Title: Mitogen-activated protein kinase spm1 (spm1), Schizosaccharomyces pombe

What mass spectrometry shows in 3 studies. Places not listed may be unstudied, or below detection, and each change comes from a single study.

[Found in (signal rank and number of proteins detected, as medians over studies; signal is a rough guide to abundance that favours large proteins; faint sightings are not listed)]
cultured cells — no. 1400 of 2400 (3 studies, 1300 to 1500)

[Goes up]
thiamine (3 h, slp1 repression) vs no thiamine (3 h) — fission yeast p41-nmt1:slp1 cells grown in EMM — 2.8-fold (n=4)
thiamine (4 h, slp1 repression) vs 0 h — fission yeast p41-nmt1:slp1 cells grown in EMM — 3.1-fold (n=4)
thiamine (5 h, slp1 repression) vs 0 h — fission yeast p41-nmt1:slp1 cells grown in EMM — 3.9-fold (n=4)
thiamine (6 h, slp1 repression) vs 0 h — fission yeast p41-nmt1:slp1 cells grown in EMM — 4.7-fold (n=4)